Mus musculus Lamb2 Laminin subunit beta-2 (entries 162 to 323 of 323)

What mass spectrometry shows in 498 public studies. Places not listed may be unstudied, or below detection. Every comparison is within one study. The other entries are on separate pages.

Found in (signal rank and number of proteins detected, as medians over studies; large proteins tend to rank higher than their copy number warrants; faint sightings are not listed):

* cortical cultures	rank 2800 of 4200 (1 study)
* AML12 cells	rank 3300 of 5800 (2 studies, 2200 to 4300)
* head	rank 3300 of 5800 (1 study)
* nucleus accumbens	rank 3300 of 5400 (1 study)
* embryo head	rank 4000 of 7400 (1 study)
* C2C12 cells	rank 4100 of 7200 (1 study)
* ML-1 cells	rank 4100 of 7000 (1 study)
* B16-F10 cells	rank 4300 of 7400 (1 study)
* anterior presomitic mesoderm	rank 4400 of 7500 (1 study)
* somites	rank 4500 of 7500 (1 study)
* pluripotent stem cells	rank 4400 of 7000 (1 study)
* cortical neurons	rank 4100 of 5900 (2 studies, 3400 to 4800)
* spinal cord stem cell cultures	rank 5000 of 7700 (1 study)
* posterior presomitic mesoderm	rank 5100 of 7400 (1 study)
* bone marrow-derived macrophages	rank 5300 of 7800 (1 study)
* CD8+ T cells	rank 5200 of 7700 (1 study)

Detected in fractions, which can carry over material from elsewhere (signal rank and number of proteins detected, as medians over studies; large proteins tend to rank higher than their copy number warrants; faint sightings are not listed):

* placenta, extracellular vesicles	rank 10 of 1200 (1 study)
* lung, integral membranes	rank 25 of 2200 (1 study)
* MC3T3-E1 osteoblasts, extracellular vesicles	rank 14 of 650 (1 study)
* Matrigel, extracellular matrix	rank 13 of 460 (1 study)
* urinary bladder, integral membranes	rank 30 of 1800 (1 study)
* Engelbreth-Holm-Swarm sarcoma, extracellular matrix	rank 34 of 1600 (1 study)
* pancreas, extracellular matrix	rank 14 of 200 (1 study)
* dermal microvascular endothelial cells, extracellular vesicles	rank 67 of 3300 (1 study)
* gonadal white adipocytes, culture medium	rank 110 of 6900 (1 study)
* liver, decellularized extracellular matrix	rank 13 of 87 (1 study)
* spinal cord, insoluble fraction	rank 89 of 3800 (1 study)
* 8661 pancreatic cancer cells, culture medium	rank 76 of 2600 (1 study)
* heart, decellularized extracellular matrix	rank 82 of 2600 (1 study)
* prostate dorsolateral lobe, extracellular matrix	rank 56 of 1200 (1 study)
* brain microvessels, microvascular fragments	rank 180 of 9100 (1 study)
* pancreatic ductal adenocarcinoma cells, integrin adhesion complexes	rank 42 of 420 (1 study)
* heart, membranes	rank 170 of 4900 (1 study)
* kidney, decellularized extracellular matrix	rank 25 of 110 (1 study)
* iKras PDAC cells, RNA-bound proteins (OOPS interface)	rank 110 of 2200 (1 study)
* skeletal muscle, integral membranes	rank 81 of 1100 (1 study)
* triceps brachii muscle, myofibrillar fraction	rank 57 of 460 (1 study)
* reprogrammed hepatocytes, culture medium	rank 120 of 1700 (1 study)
* pancreas, extracellular matrix-enriched fraction	rank 100 of 1200 (1 study)
* adipocytes, extracellular vesicles	rank 130 of 1800 (1 study)
* liver, extracellular matrix	rank 180 of 2800 (1 study)
* heart, amyloid fibrils	rank 64 of 310 (1 study)
* brain endothelial cells, culture medium	rank 180 of 2000 (1 study)
* lung, nuclear extract	rank 360 of 7400 (1 study)
* lung, insoluble fraction	rank 190 of 2000 (1 study)
* tail tendon, high salt/SDS extract	rank 150 of 1100 (1 study)
* lung, extracellular vesicles	rank 230 of 2600 (1 study)
* astrocytes, culture medium	rank 270 of 3400 (1 study)
* heart left ventricle, soluble fraction	rank 300 of 3800 (1 study)
* cancer-associated fibroblasts, culture medium	rank 310 of 3400 (1 study)
* tail tendon, soluble fraction	rank 270 of 2600 (1 study)
* skeletal muscle, insoluble fraction	rank 290 of 1800 (1 study)
* pancreatic cancer cells, culture medium	rank 380 of 2800 (1 study)
* Tm1 cells, culture medium	rank 230 of 940 (1 study)
* brain endothelial cells, extracellular vesicles	rank 550 of 4900 (1 study)
* Melan-a cells, culture medium	rank 240 of 850 (1 study)
* heart, integral membranes	rank 270 of 1100 (1 study)
* brain and spinal cord, myelin	rank 690 of 4400 (1 study)
* primary myoblasts, cytoplasm	rank 640 of 3800 (1 study)
* lung, soluble fraction	rank 460 of 1900 (1 study)
* heart, mitochondria	rank 480 of 2000 (1 study)
* GT1-7 cells, light organelle pellet	rank 730 of 3500 (1 study)
* GT1-7 cells, mitochondria	rank 790 of 3400 (1 study)
* cerebral cortex, synaptoneurosomes	rank 1500 of 8600 (1 study)
* gastrocnemius muscle, soluble fraction	rank 1200 of 4300 (1 study)

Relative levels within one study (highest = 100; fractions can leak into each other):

* lung 100, heart 54, spleen 50, kidney 49, down to liver 24
* kidney 100, brain 59, liver 26
* intestinal smooth muscle 100, intestinal crypt (Paneth cell-enriched) 20, intestinal villus 5
* kidney 100, brain 62, liver 44
* lung 100, stomach 57, subcutaneous white adipose tissue 55, heart 55, down to liver 2
* sciatic nerve 100, dorsal root ganglion 38, paw skin 10, dorsal spinal cord 6
* fractions of neural stem cells: nucleus 100, whole 66, cytosol 32
* fractions of 4T1 cells: motile vesicles 100, small extracellular vesicles 57, 2800 g pellet 52, blebbisomes 33, down to large extracellular vesicles 30

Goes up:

* mTOR inhibitor (5 days) vs normal E4.5 — single pre-implantation mouse embryos — 2.2-fold (n=4)
* Compound 27 Elovl1 inhibitor (5 days) vs vehicle — cytoplasmic fraction of bone marrow cells from INR leukemic mice co-cultured with bone marrow endothelial cells — 2.4-fold (n=3)
* Compound 27 Elovl1 inhibitor (7 days) vs vehicle — membrane fraction of bone marrow cells from INR leukemic mice co-cultured with bone marrow endothelial cells — 2.9-fold (n=3)
* aged vs postnatal day 25 — brain of mice — 3.1-fold (n=3)
* 4 weeks vs 1 week of age — brain of C57BL/6J mice — 1.6-fold (n=9)
* Igf2 GGCT motif deletion vs wild type — C2C12 mouse myoblast cell lysates — 1.5-fold
* treated vs untreated — distal colon of mice — 1.8-fold (n=8)
* 2i + LIF medium vs serum + LIF medium — 46C mouse embryonic stem cells — 2.2-fold (n=2)
* Fbn1 G234D/G234D homozygous mutant vs wild type — secretome of cultured mouse dermal fibroblasts — 1.6-fold (n=3)
* 0.3 µM remdesivir plus 6 µM ivermectin vs infected DMSO control — mouse H2.35 liver epithelial cells — 4.2-fold (n=3)
* 10 µM remdesivir vs infected DMSO control — mouse H2.35 liver epithelial cells — 3.4-fold (n=3)
* remdesivir plus ivermectin vs 0.3 µM remdesivir alone, both infected — mouse H2.35 liver epithelial cells — 3.2-fold (n=3)
* heterozygous Chchd10 mutant knock-in vs wild type — heart tissue of mice — 1.5-fold (n=4)
* aged (24 months) vs young (2 months) — decellularized extracellular matrix of heart tissue from mice — 1.9-fold (n=3)
* AAV wild-type Rbm20 vs PBS, in wild-type mice — hearts of mice — 1.3-fold (n=4)
* Rbm20-R636Q homozygous (DCM) vs wild type, both given PBS — hearts of mice — 1.4-fold (n=4)
* unilateral ureteral obstruction vs sham operation — kidney of adult mice — 1.9-fold (n=5)
* MYC-driven hepatocellular carcinoma (MYC on) vs normal liver (MYC off) — liver of LAP-tTA/tetO-MYC mice — 5.1-fold (n=9)
* high-fat diet alternating with ketogenic diet vs high-fat diet alone — liver of adult male C57BL/6J mice — 4.6-fold (n=2)
* hepatocyte Tsc1 knockout vs wild type — livers of adult female mice after 24 h fasting — 1.4-fold (n=4)
* Rho P23H/WT retinitis pigmentosa model vs wild type — retinas of adult C57BL/6J mice — 2.5-fold (n=8)
* 14-week-old vs 4-week-old females — sciatic nerve of C57BL/6J mice — 1.8-fold (n=3)
* homozygous R349P desmin knock-in vs wild type, type IIa fibers — laser-microdissected type IIa fibers of soleus and tibialis anterior muscle from mice — 2-fold (n=3)
* old vs young — back skin of mice — 1.6-fold (n=4)
* human aromatase overexpression (AROM+) vs wild type — testis of 11-month-old male mice — 5.4-fold (n=3)

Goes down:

* low-quality vs standard-quality feeder layer, medium at 6 h — conditioned medium of lethally irradiated mouse 3T3-J2 fibroblast feeder cells — quantified only in SQ 6 h (n=3)
* trametinib plus nintedanib (3 days) vs untreated — secreted proteins in concentrated culture supernatant of mouse 9091 pancreatic cancer cells — 2.5-fold (n=3)
* angiotensin II infusion vs saline — aorta segments of adult male Ldlr-/- mice — 2-fold (n=48)
* 1 µM angiotensin II vs control — small extracellular vesicles from mouse brain endothelial cells — 1.6-fold (n=3)
* unstable plaque vs healthy plaque-free artery — carotid artery and aortic vessel segments of ApoE-/- C57BL/6J mice on a high-fat diet after tandem stenosis surgery — 2-fold (n=8)
* day 3 vs day 0 of reprogramming, wild-type — mouse embryonic fibroblasts and early iPSC colonies during reprogramming with Yamanaka factors — 3.6-fold (n=3)
* day 3 vs day 0 of reprogramming, CYLD-deficient — mouse embryonic fibroblasts and early iPSC colonies during reprogramming with Yamanaka factors — 3-fold (n=3)
* 200 nM halofuginone (5 h) vs untreated, in eIF2α S/S cells — mouse embryonic fibroblasts with wild-type eIF2α (S/S) — 1.7-fold (n=2)
* 200 nM halofuginone (5 h) vs untreated, in eIF2α A/A cells — mouse embryonic fibroblasts with non-phosphorylatable eIF2α (S51A, A/A) — 1.6-fold (n=2)
* 48 h vs 0 h — mouse embryonic stem cell-derived gastruloids — quantified only in 0 h (n=3)
* 72 h vs 0 h — mouse embryonic stem cell-derived gastruloids — quantified only in 0 h (n=3)
* 96 h vs 0 h — mouse embryonic stem cell-derived gastruloids — quantified only in 0 h (n=3)
* medium from Atg7 knockout adipocytes vs medium from wild type adipocytes, both on high-fat diet — medium conditioned for 24 h by gonadal white adipose tissue adipocytes from high-fat-diet-fed mice — 3.8-fold (n=4)
* Ssbp1 knockout vs control — ultrapure mitochondria isolated from hearts of 17-week-old mice — 1.8-fold (n=5)
* Kras G12D induction (doxycycline 24 h) vs uninduced — RNA-crosslinked protein interface fraction (OOPS) of mouse iKras pancreatic ductal adenocarcinoma cells — 3.5-fold (n=6)
* Kras G12D induction (doxycycline 24 h) vs uninduced — mouse iKras pancreatic ductal adenocarcinoma cells — 3.5-fold (n=2)
* wild-type Citrobacter rodentium infection vs uninfected — intestinal epithelial cells isolated from the colon of mice — 1.9-fold (n=2)
* 4 weeks vs 1 week of age — kidney of C57BL/6J mice — 1.6-fold (n=10)
* LPS vs saline control — lung of adult male C57BL/6 mice — 1.7-fold (n=3)
* LPS plus insulin vs saline control — lung of adult male C57BL/6 mice — 1.9-fold (n=3)
* low arginine vs normal arginine medium, both with DMSO — mouse MBEC4 brain microvascular endothelial cells — 1.5-fold (n=3)
* osmotic stress (sucrose 450 mosm/L, 24 h) vs control medium, both Bpgm knockdown — mouse embryonic fibroblast (MEF) cells — 1.5-fold (n=5)
* APP NL-G-F knock-in vs wild type, 12 months old — CD11b-positive microglia isolated from cerebrum of mice — 1.6-fold (n=3)
* tetrathiomolybdate (48 h) vs untreated — mouse EO771.ML1 mammary tumour cells — 1.4-fold
* Erk1 R84H vs wild-type Erk1, day 3 — NIH3T3 mouse fibroblast stable clones expressing human Erk1 — 6-fold (n=3)
* BB94 vs DMSO — conditioned medium of cultured pancreatic cancer cells derived from KPCP mouse tumors — 1.8-fold (n=3)
* siRNA knockdown vs negative control siRNA — cultured NG2-positive pericytes from mouse skin — 2-fold (n=3)
* 24 h 2D culture of primary hepatocytes vs whole liver — primary hepatocytes isolated from liver of adult male C57BL/6NTac mice and 2D-cultured vs liver of adult male C57BL/6NTac mice — quantified only in Liver (n=8)
* iRhom1 knockout vs wild type — secretome of primary mouse neurons in culture — 1.6-fold (n=6)
* Pkp2 conditional knockout vs control — right ventricle of mice — 1.3-fold (n=5)
* early pachytene vs zygotene spermatocytes — sorted male germ cells from mouse testis — 1.6-fold (n=3)
* cold (5 °C) vs thermoneutral (30 °C), 3 weeks — subcutaneous white adipose tissue of male C57BL/6J mice — 1.7-fold (n=5)

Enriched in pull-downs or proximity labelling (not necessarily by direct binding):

* photosensitizer compound 2 vs control compound — cerebellum homogenates of 5-week-old mice — 11-fold (n=3)
* light irradiation (100 mA) vs no light — biotin-labeled proteins enriched from mouse cerebellum after in vivo photo-proximity labeling with GRID2 nanobody Nb381-DBF and labeling reagent 3 (Hyd-PEG4-dBt) — 3-fold (n=2)
* HDAC6 pull-down in wild-type vs HDAC6 knockout cells, both unstressed — anti-HDAC6 pull-downs from mouse fibroblast cells — 2.6-fold (n=3)
* anti-Yap IP vs IgG control IP — hearts of adult mice — 2.7-fold (n=8)
* ECM enrichment vs non-enriched lysate — lung tissue of mice — 2.3-fold (n=6, technical repeats)
* R3 peptide pull-down vs A3 control peptide pull-down — pull-downs with biotinylated peptides from sciatic nerve axoplasm of mice — quantified only in R3 peptide (n=3)

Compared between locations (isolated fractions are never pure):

* MoVes vs small EVs — extracellular vesicles from mouse 4T1 breast cancer cells — 1.9-fold higher (n=3)
* MoVes vs large EVs — extracellular vesicles from mouse 4T1 breast cancer cells — 3-fold higher (n=3)
* brain capillary fraction vs whole brain lysate — Mus musculus — 31-fold higher (n=4)
* isolated brain endothelial cells vs full brain tissue — Mus musculus — 420-fold higher (n=4)
* cerebellum vs frontal cortex — Mus musculus — 1.6-fold higher (n=8)
* GFP-positive interneurons vs GFP-negative cells, both sham — Mus musculus — 5.7-fold lower (n=6)
* dorsal spinal cord vs dorsal root ganglia — Mus musculus — 6.6-fold lower (n=6)
* crypt region (Paneth cell-enriched) vs villi — laser-capture microdissected regions of mouse small intestine — 3.8-fold higher (n=3)
* crypt region (Paneth cell-enriched) vs smooth muscle — laser-capture microdissected regions of mouse small intestine — 4.3-fold lower (n=3)
* villi vs crypts, both pair-fed — Mus musculus — 3.4-fold lower (n=7)
* kidney vs brain — Mus musculus — 1.7-fold higher (n=2)
* kidney vs brain — Mus musculus — 1.6-fold higher (n=2)
* kidney vs liver, ZT4 — Mus musculus nuclear extract — 3.4-fold higher (n=3)
* kidney vs liver, ZT7 — Mus musculus nuclear extract — 9.5-fold higher (n=3)
* kidney vs liver, ZT10 — Mus musculus nuclear extract — 2.4-fold higher (n=3)
* liver vs kidney — Mus musculus — 1.9-fold lower (n=4)
* liver vs brain — Mus musculus — 2.3-fold lower (n=2)
* liver vs brain — Mus musculus — 1.4-fold lower (n=2)
* lung vs liver, ZT7 — Mus musculus nuclear extract — 16-fold higher (n=3)
* lung vs liver, ZT10 — Mus musculus nuclear extract — 78-fold higher (n=3)
* nucleus vs whole cell input — mouse neural stem cells — 1.5-fold higher (n=4)
* nucleus vs cytosol — mouse neural stem cells — 3-fold higher (n=4)
* sorted mast cells vs total peritoneal exudate cells — Mus musculus — 10-fold higher (n=6)
* type IIb vs type I fibers — myosin-heavy-chain-immunolabeled, laser-microdissected skeletal muscle fibers from soleus and tibialis anterior of wild-type mice — 2.6-fold lower (n=15)
* type IIx vs type I fibers — myosin-heavy-chain-immunolabeled, laser-microdissected skeletal muscle fibers from soleus and tibialis anterior of wild-type mice — 2.9-fold lower (n=13)
* epithelial cell-enriched fraction vs whole jejunum tissue — Mus musculus — 1.6-fold lower (n=9)